## Cricetulus griseus I79_013666 (H-2 class II histocompatibility antigen gamma chain)

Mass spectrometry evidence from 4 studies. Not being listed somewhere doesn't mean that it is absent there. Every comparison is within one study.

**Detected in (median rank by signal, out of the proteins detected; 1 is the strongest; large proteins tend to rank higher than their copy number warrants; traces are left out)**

CHO-K1 cells  no. 270 of 4400 (3 studies, 230 to 1100)
CHO-K1GS cells  no. 280 of 4700 (1 study)

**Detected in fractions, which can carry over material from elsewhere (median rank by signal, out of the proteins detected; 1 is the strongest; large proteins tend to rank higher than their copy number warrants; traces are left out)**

CHO cells, subcellular fractions pooled  no. 200 of 4600 (1 study)